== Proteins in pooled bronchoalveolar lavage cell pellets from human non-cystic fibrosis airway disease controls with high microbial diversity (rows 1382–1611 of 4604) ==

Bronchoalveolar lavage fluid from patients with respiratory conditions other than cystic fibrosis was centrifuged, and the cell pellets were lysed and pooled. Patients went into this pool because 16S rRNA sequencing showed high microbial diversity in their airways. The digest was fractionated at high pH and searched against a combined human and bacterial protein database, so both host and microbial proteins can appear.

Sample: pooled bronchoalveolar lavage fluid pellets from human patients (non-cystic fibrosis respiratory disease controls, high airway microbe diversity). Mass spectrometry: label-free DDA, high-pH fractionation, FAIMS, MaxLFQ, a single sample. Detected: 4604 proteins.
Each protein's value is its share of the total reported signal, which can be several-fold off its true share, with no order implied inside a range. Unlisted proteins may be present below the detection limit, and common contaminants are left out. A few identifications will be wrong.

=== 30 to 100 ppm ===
* ACAP2, Arf-GAP with coiled-coil, ANK repeat and PH domain-containing protein 2 [Q15057]
* ACE, Angiotensin-converting enzyme [P12821]
* ADAMTSL4, ADAMTS-like protein 4 [Q6UY14]
* ADAR, Double-stranded RNA-specific adenosine deaminase [P55265]
* ADD1, Alpha-adducin [P35611]
* ADSS2, Adenylosuccinate synthetase isozyme 2 [P30520]
* AFG3L2, Mitochondrial inner membrane m-AAA protease component AFG3L2 [Q9Y4W6]
* AGO1, Protein argonaute-1 [Q9UL18]
* AIMP2, Aminoacyl tRNA synthase complex-interacting multifunctional protein 2 [Q13155]
* AIP, AH receptor-interacting protein [O00170]
* AK7, Adenylate kinase 7 [Q96M32]
* ALDH1B1, Aldehyde dehydrogenase X, mitochondrial [P30837]
* ALDH4A1, Delta-1-pyrroline-5-carboxylate dehydrogenase, mitochondrial [P30038]
* ALDH6A1, Methylmalonate-semialdehyde/malonate-semialdehyde dehydrogenase [acylating], mitochondrial [Q02252]
* ANP32E, Acidic leucine-rich nuclear phosphoprotein 32 family member E [Q9BTT0]
* APEH, Acylamino-acid-releasing enzyme [P13798]
* ARG1, Arginase-1 [P05089]
* ARHGAP4, Rho GTPase-activating protein 4 [P98171]
* ARL1, ADP-ribosylation factor-like protein 1 [P40616]
* ARPIN, Arpin [Q7Z6K5]
* ARRB2, Beta-arrestin-2 [P32121]
* ASS1, Argininosuccinate synthase [P00966]
* ATG7, Ubiquitin-like modifier-activating enzyme ATG7 [O95352]
* B3GNT3, N-acetyllactosaminide beta-1,3-N-acetylglucosaminyltransferase 3 [Q9Y2A9]
* B3GNT7, UDP-GlcNAc:betaGal beta-1,3-N-acetylglucosaminyltransferase 7 [Q8NFL0]
* B4GALT1, Beta-1,4-galactosyltransferase 1 [P15291]
* B9D2, B9 domain-containing protein 2 [Q9BPU9]
* BAX, Apoptosis regulator BAX [Q07812]
* BCAT2, Branched-chain-amino-acid aminotransferase, mitochondrial [O15382]
* BCKDHA, 2-oxoisovalerate dehydrogenase subunit alpha, mitochondrial [P12694]
* BLMH, Bleomycin hydrolase [Q13867]
* BTK, Tyrosine-protein kinase BTK [Q06187]
* BZW1, eIF5-mimic protein 2 [Q7L1Q6]
* C7, Complement component C7 [P10643]
* C8G, Complement component C8 gamma chain [P07360]
* CAB39, Calcium-binding protein 39 [Q9Y376]
* CACNA2D2, Voltage-dependent calcium channel subunit alpha-2/delta-2 [Q9NY47]
* CBX3, Chromobox protein homolog 3 [Q13185]
* CCDC33, Coiled-coil domain-containing protein 33 [Q8N5R6]
* CCDC65, Dynein regulatory complex subunit 2 [Q8IXS2]
* CCDC88A, Girdin [Q3V6T2]
* CCS, Copper chaperone for superoxide dismutase [O14618]
* CD177, CD177 antigen [Q8N6Q3]
* CDC37, Hsp90 co-chaperone Cdc37 [Q16543]
* CERS2, Ceramide synthase 2 [Q96G23]
* CFAP45, Cilia- and flagella-associated protein 45 [Q9UL16]
* CKB, Creatine kinase B-type [P12277]
* CLIC6, Chloride intracellular channel protein 6 [Q96NY7]
* COPS2, COP9 signalosome complex subunit 2 [P61201]
* COX6B1, Cytochrome c oxidase subunit 6B1 [P14854]
* CPNE2, Copine-2 [Q96FN4]
* CPT2, Carnitine O-palmitoyltransferase 2, mitochondrial [P23786]
* CREG1, Protein CREG1 [O75629]
* CRYZ, Quinone oxidoreductase [Q08257]
* CSDE1, Cold shock domain-containing protein E1 [O75534]
* CTSS, Cathepsin S [P25774]
* CYB561D2, Transmembrane reductase CYB561D2 [O14569]
* CYB5B, Cytochrome b5 type B [O43169]
* DBT, Lipoamide acyltransferase component of branched-chain alpha-keto acid dehydrogenase complex, mitochondrial [P11182]
* DCTN4, Dynactin subunit 4 [Q9UJW0]
* DNAJB11, DnaJ homolog subfamily B member 11 [Q9UBS4]
* DNAJC13, DnaJ homolog subfamily C member 13 [O75165]
* DNALI1, Axonemal dynein light intermediate polypeptide 1 [O14645]
* DOK2, Docking protein 2 [O60496]
* DYNLT4, Dynein light chain Tctex-type 4 [Q5JR98]
* ECPAS, Proteasome adapter and scaffold protein ECM29 [Q5VYK3]
* EEA1, Early endosome antigen 1 [Q15075]
* EFL1, Elongation factor-like GTPase 1 [Q7Z2Z2]
* EIF2B3, Translation initiation factor eIF2B subunit gamma [Q9NR50]
* EIF3F, Eukaryotic translation initiation factor 3 subunit F [O00303]
* EIF4G2, Eukaryotic translation initiation factor 4 gamma 2 [P78344]
* EMC7, Endoplasmic reticulum membrane protein complex subunit 7 [Q9NPA0]
* ENKUR, Chromosome 10 open reading frame 63, isoform CRA_b [Q5VV23]
* EPB42, Protein 4.2 [P16452]
* EPDR1, Mammalian ependymin-related protein 1 [Q9UM22]
* ERGIC3, Endoplasmic reticulum-Golgi intermediate compartment protein 3 [Q9Y282]
* ERLIN1, Erlin-1 [O75477]
* ERO1A, ERO1-like protein alpha [Q96HE7]
* ETF1, Eukaryotic peptide chain release factor subunit 1 [P62495]
* ETFDH, Electron transfer flavoprotein-ubiquinone oxidoreductase, mitochondrial [Q16134]
* EXOC7, Exocyst complex component 7 [Q9UPT5]
* F12, Coagulation factor XII [P00748]
* FAM120A, Constitutive coactivator of PPAR-gamma-like protein 1 [Q9NZB2]
* FAM177A1, Protein FAM177A1 [Q8N128]
* FIS1, Mitochondrial fission 1 protein [Q9Y3D6]
* GALNT12, Polypeptide N-acetylgalactosaminyltransferase 12 [Q8IXK2]
* GBP6, Guanylate-binding protein 6 [Q6ZN66]
* GGH, Gamma-glutamyl hydrolase [Q92820]
* GIPC1, PDZ domain-containing protein GIPC1 [O14908]
* GMIP, GEM-interacting protein [Q9P107]
* GPX4, Phospholipid hydroperoxide glutathione peroxidase GPX4 [P36969]
* GRN, Progranulin [P28799]
* GSDMD, Gasdermin-D [P57764]
* GYG1, Glycogenin-1 [P46976]
* HDAC2, Histone deacetylase 2 [Q92769]
* HIBCH, 3-hydroxyisobutyryl-CoA hydrolase, mitochondrial [Q6NVY1]
* HMGB2, High mobility group protein B2 [P26583]
* HNRNPUL1, Heterogeneous nuclear ribonucleoprotein U-like protein 1 [Q9BUJ2]
* HSD17B11, Estradiol 17-beta-dehydrogenase 11 [Q8NBQ5]
* HSPA4, Heat shock 70 kDa protein 4 [P34932]
* IAH1, Isoamyl acetate-hydrolyzing esterase 1 homolog [Q2TAA2]
* IFI16, Gamma-interferon-inducible protein 16 [Q16666]
* IFIT3, Interferon-induced protein with tetratricopeptide repeats 3 [O14879]
* IFT140, Intraflagellar transport protein 140 homolog [Q96RY7]
* IFT172, Intraflagellar transport protein 172 homolog [Q9UG01]
* IFT74, Intraflagellar transport protein 74 homolog [Q96LB3]
* IFT81, Intraflagellar transport protein 81 homolog [Q8WYA0]
* IGF2R, Cation-independent mannose-6-phosphate receptor [P11717]
* IGKV2D-24, Probable non-functional immunoglobulin kappa variable 2D-24 [A0A075B6R9]
* IGLV2-18, Immunoglobulin lambda variable 2-18 [A0A075B6J9]
* IGLV3-21, Immunoglobulin lambda variable 3-21 [P80748]
* ITGAL, Integrin alpha-L [P20701]
* LACTB, Serine beta-lactamase-like protein LACTB, mitochondrial [P83111]
* LAIR1, Leukocyte-associated immunoglobulin-like receptor 1 [Q6GTX8]
* LILRA6, Leukocyte immunoglobulin-like receptor subfamily A member 6 [Q6PI73]
* LPA, Apolipoprotein(a) [P08519]
* LPP, Lipoma-preferred partner [Q93052]
* LPXN, Leupaxin [O60711]
* LRRC59, Leucine-rich repeat-containing protein 59 [Q96AG4]
* LZTFL1, Leucine zipper transcription factor-like protein 1 [Q9NQ48]
* MAP2K1, Dual specificity mitogen-activated protein kinase kinase 1 [Q02750]
* MCCC1, Methylcrotonoyl-CoA carboxylase subunit alpha, mitochondrial [Q96RQ3]
* MGAM, Maltase-glucoamylase [O43451]
* MPST, 3-mercaptopyruvate sulfurtransferase [P25325]
* MRPL53, Large ribosomal subunit protein mL53 [Q96EL3]
* MRPS25, Small ribosomal subunit protein mS25 [P82663]
* NDUFA5, NADH dehydrogenase [ubiquinone] 1 alpha subcomplex subunit 5 [Q16718]
* NDUFB3, NADH dehydrogenase [ubiquinone] 1 beta subcomplex subunit 3 [O43676]
* NDUFS7, NADH dehydrogenase [ubiquinone] iron-sulfur protein 7, mitochondrial [O75251]
* NHLRC2, NHL repeat-containing protein 2 [Q8NBF2]
* NOP56, Nucleolar protein 56 [O00567]
* NUCB1, Nucleobindin-1 [Q02818]
* OGA, Protein O-GlcNAcase [O60502]
* OGFOD2, 2-oxoglutarate and iron-dependent oxygenase domain-containing protein 2 [Q6N063]
* OGFR, Opioid growth factor receptor [Q9NZT2]
* OS9, Protein OS-9 [Q13438]
* OTULIN, Ubiquitin thioesterase otulin [Q96BN8]
* OXCT1, Succinyl-CoA:3-ketoacid coenzyme A transferase 1, mitochondrial [P55809]
* P2RX7, P2X purinoceptor 7 [Q99572]
* PABPC4, Polyadenylate-binding protein 4 [Q13310]
* PACS1, Phosphofurin acidic cluster sorting protein 1 [Q6VY07]
* PARP9, Protein mono-ADP-ribosyltransferase PARP9 [Q8IXQ6]
* PBXIP1, Pre-B-cell leukemia transcription factor-interacting protein 1 [Q96AQ6]
* PCBD1, Pterin-4-alpha-carbinolamine dehydratase [P61457]
* PCCA, Propionyl-CoA carboxylase alpha chain, mitochondrial [P05165]
* PCYOX1L, Prenylcysteine oxidase 1-like [Q8NBM8]
* PDCD10, Programmed cell death protein 10 [Q9BUL8]
* PDHA1, Pyruvate dehydrogenase E1 component subunit alpha, somatic form, mitochondrial [P08559]
* PDHB, Pyruvate dehydrogenase E1 component subunit beta, mitochondrial [P11177]
* PECR, Peroxisomal trans-2-enoyl-CoA reductase [Q9BY49]
* PEPD, Xaa-Pro dipeptidase [P12955]
* PEX11B, Peroxisomal membrane protein 11B [O96011]
* PFKP, ATP-dependent 6-phosphofructokinase, platelet type [Q01813]
* PGM2L1, Glucose 1,6-bisphosphate synthase [Q6PCE3]
* PI4K2A, Phosphatidylinositol 4-kinase type 2-alpha [Q9BTU6]
* PICALM, Phosphatidylinositol-binding clathrin assembly protein [Q13492]
* PITPNA, Phosphatidylinositol transfer protein alpha isoform [Q00169]
* PNPLA6, Patatin-like phospholipase domain-containing protein 6 [Q8IY17]
* PPIC, Peptidyl-prolyl cis-trans isomerase C [P45877]
* PPIL1, Peptidyl-prolyl cis-trans isomerase-like 1 [Q9Y3C6]
* PPL, Periplakin [O60437]
* PPP1R21, Protein phosphatase 1 regulatory subunit 21 [Q6ZMI0]
* PPP6R3, Serine/threonine-protein phosphatase 6 regulatory subunit 3 [Q5H9R7]
* PRDX4, Peroxiredoxin-4 [Q13162]
* PRMT1, Protein arginine N-methyltransferase 1 [Q99873]
* PRPSAP1, Phosphoribosyl pyrophosphate synthase-associated protein 1 [Q14558]
* PRPSAP2, Phosphoribosyl pyrophosphate synthase-associated protein 2 [O60256]
* PSMD1, 26S proteasome non-ATPase regulatory subunit 1 [Q99460]
* PSMD11, 26S proteasome non-ATPase regulatory subunit 11 [O00231]
* PSMD3, 26S proteasome non-ATPase regulatory subunit 3 [O43242]
* PTPRJ, Receptor-type tyrosine-protein phosphatase eta [Q12913]
* RAB8B, Ras-related protein Rab-8B [Q92930]
* RAD50, DNA repair protein RAD50 [Q92878]
* RALY, RNA-binding protein Raly [Q9UKM9]
* RAP2B, Ras-related protein Rap-2b [P61225]
* RASAL3, RAS protein activator like-3 [Q86YV0]
* RASGRP2, RAS guanyl-releasing protein 2 [Q7LDG7]
* RIPK1, Receptor-interacting serine/threonine-protein kinase 1 [Q13546]
* ROCK1, Rho-associated protein kinase 1 [Q13464]
* RP2, Protein XRP2 [O75695]
* RPL26, Large ribosomal subunit protein uL24 [P61254]
* RPL30, Large ribosomal subunit protein eL30 [P62888]
* RSU1, Ras suppressor protein 1 [Q15404]
* SACM1L, Phosphatidylinositol-3-phosphatase SAC1 [Q9NTJ5]
* SAMM50, Sorting and assembly machinery component 50 homolog [Q9Y512]
* SARG, Specifically androgen-regulated gene protein [Q9BW04]
* SCO1, Protein SCO1 homolog, mitochondrial [O75880]
* SDF2, Stromal cell-derived factor 2 [Q99470]
* SEC23B, Protein transport protein Sec23B [Q15437]
* SELENOP, Selenoprotein P [P49908]
* SHC1, SHC-transforming protein 1 [P29353]
* SIGLEC1, Sialoadhesin [Q9BZZ2]
* SIGLEC9, Sialic acid-binding Ig-like lectin 9 [Q9Y336]
* SIRPA, Tyrosine-protein phosphatase non-receptor type substrate 1 [P78324]
* SMC1A, Structural maintenance of chromosomes protein 1A [Q14683]
* SNTN, Sentan [A6NMZ2]
* SNX27, Sorting nexin-27 [Q96L92]
* SPTB, Spectrin beta chain, erythrocytic [P11277]
* SRP14, Signal recognition particle 14 kDa protein [P37108]
* SSR3, Translocon-associated protein subunit gamma [Q9UNL2]
* STIP1, Stress-induced-phosphoprotein 1 [P31948]
* STK26, Serine/threonine-protein kinase 26 [Q9P289]
* SUCLA2, Succinate--CoA ligase [ADP-forming] subunit beta, mitochondrial [Q9P2R7]
* SYPL1, Synaptophysin-like protein 1 [Q16563]
* TCEA1, Transcription elongation factor A protein 1 [P23193]
* TK2, Thymidine kinase 2, mitochondrial [O00142]
* TMEM33, Transmembrane protein 33 [P57088]
* TMOD3, Tropomodulin-3 [Q9NYL9]
* TNFSF12, Tumor necrosis factor ligand superfamily member 12 [O43508]
* TOMM34, Mitochondrial import receptor subunit TOM34 [Q15785]
* TSGA10, Testis-specific gene 10 protein [Q9BZW7]
* TST, Thiosulfate sulfurtransferase [Q16762]
* TUBA4A, Tubulin alpha-4A chain [P68366]
* TUBB6, Tubulin beta-6 chain [Q9BUF5]
* TXNDC12, Thioredoxin domain-containing protein 12 [O95881]
* U2SURP, U2 snRNP-associated SURP motif-containing protein [O15042]
* UBA5, Ubiquitin-like modifier-activating enzyme 5 [Q9GZZ9]
* UBR4, E3 ubiquitin-protein ligase UBR4 [Q5T4S7]
* UBTF, Nucleolar transcription factor 1 [P17480]
* UPF1, Regulator of nonsense transcripts 1 [Q92900]
* VAC14, Protein VAC14 homolog [Q08AM6]
* VAPB, Vesicle-associated membrane protein-associated protein B/C [O95292]
* VARS1, Valine--tRNA ligase [P26640]
* VPS16, Vacuolar protein sorting-associated protein 16 homolog [Q9H269]
* VPS18, Vacuolar protein sorting-associated protein 18 homolog [Q9P253]
* VPS33B, Vacuolar protein sorting-associated protein 33B [Q9H267]
* VPS39, Vam6/Vps39-like protein [Q96JC1]
* VTA1, Vacuolar protein sorting-associated protein VTA1 homolog [Q9NP79]
* WASHC1, WASH complex subunit 1 [A8K0Z3]
* ZYX, Zyxin [Q15942]